Cricetulus griseus I79_022093 Spermidine synthase [G3IEE6]

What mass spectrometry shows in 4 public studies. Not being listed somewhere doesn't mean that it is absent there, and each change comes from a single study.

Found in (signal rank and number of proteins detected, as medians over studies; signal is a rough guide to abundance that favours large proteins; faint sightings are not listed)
CHO-K1 cells; #460 of 4400 (3 studies, 220 to 610)
CHO-K1GS cells; #2200 of 4700 (1 study)

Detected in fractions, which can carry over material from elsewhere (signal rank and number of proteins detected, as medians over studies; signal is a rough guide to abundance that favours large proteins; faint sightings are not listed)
CHO cells, subcellular fractions pooled; #740 of 4600 (1 study)

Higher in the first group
stationary phase (168 h) vs exponential growth phase (96 h), in non-antibody-producing CHO-K1GS cells grown in shake-flask culture: 1.5-fold (n=4)